## Paracoccidioides brasiliensis PADG_03149 – Aminopeptidase

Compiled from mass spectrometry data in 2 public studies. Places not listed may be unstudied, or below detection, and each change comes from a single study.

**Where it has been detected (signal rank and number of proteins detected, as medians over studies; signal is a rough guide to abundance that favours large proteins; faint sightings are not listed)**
  yeast cells: no. 160 of 1200 (1 study)
  cultured cells: no. 360 of 1800 (1 study)

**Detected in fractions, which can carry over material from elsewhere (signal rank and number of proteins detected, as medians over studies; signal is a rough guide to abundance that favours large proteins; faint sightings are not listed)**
  cultured cells, extracellular vesicles: no. 160 of 660 (1 study)